Title: betB, Betaine aldehyde dehydrogenase, Pseudomonas putida [Q88CW7]

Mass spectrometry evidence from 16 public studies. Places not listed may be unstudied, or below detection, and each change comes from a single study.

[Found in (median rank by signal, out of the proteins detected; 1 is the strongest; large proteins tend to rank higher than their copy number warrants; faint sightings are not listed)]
  cultured cells: rank 900 of 2100 (14 studies, middle half 780 to 1100)

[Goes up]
  2-aminoethylphosphonate as sole phosphorus source vs low phosphate — membrane-enriched fraction of cultured Pseudomonas putida BIRD-1 ΔaepXVW mutant cells — 3.2× (n=3)
  glucose with acetate vs glucose alone — Pseudomonas putida KT2440 wild-type strain cultures — 1.9× (n=3)
  48 h vs 8 h in deepwell plates — Pseudomonas putida KT2440 engineered strain 2595 — 1.8× (n=3)
  CRISPRi PP_0368+PP_0437 vs control strain — Pseudomonas putida KT2440 CRISPRi strains engineered for isoprenol production — 2.5× (n=3)
  CRISPRi PP_0368+PP_0751+PP_0813 vs control strain — Pseudomonas putida KT2440 CRISPRi strains engineered for isoprenol production — 2× (n=3)
  acetate vs glucose as sole carbon source — rhamnolipid-producing Pseudomonas putida JAG1 (KT2440 derivative) cells grown in M9 mineral medium — 1.5× (n=5)
  gacA E197K and fabB L77P double mutant vs parental strain, both grown in 100 mM acetate — genome-reduced Pseudomonas putida KT2440 SEM1.4 cells grown on acetate minimal medium — 2.2× (n=4)

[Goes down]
  high sugar mixture vs glucose minimal medium, evolved strain LSM1 — cells of engineered Pseudomonas putida KT2440 strains — 2.2× (n=4)
  CRISPRi PP_0368+PP_0751+PP_4189 vs control strain — Pseudomonas putida KT2440 CRISPRi strains engineered for isoprenol production — 2.4× (n=3)
  30 mM NaF vs no NaF in PP_3125 deletion — Pseudomonas putida KT2440 cells in early exponential growth — 2.8× (n=3)
  0.2 mM NaF vs no NaF in crcB deletion — Pseudomonas putida KT2440 cells in early exponential growth — 2.1× (n=3)